CLIC1 (Chloride intracellular channel protein) in Chlorocebus sabaeus

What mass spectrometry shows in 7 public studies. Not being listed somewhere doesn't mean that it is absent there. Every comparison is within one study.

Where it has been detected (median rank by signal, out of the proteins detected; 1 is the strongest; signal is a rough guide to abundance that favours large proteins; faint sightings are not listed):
• COS-7 cells — no. 210 of 7900 (1 study)
• Vero E6 cells (Chlorocebus sabaeus with Severe acute respiratory syndrome coronavirus 2) — no. 300 of 2000 (6 studies, 150 to 760)
• Vero E6 cells — no. 1700 of 5100 (2 studies, 780 to 2600)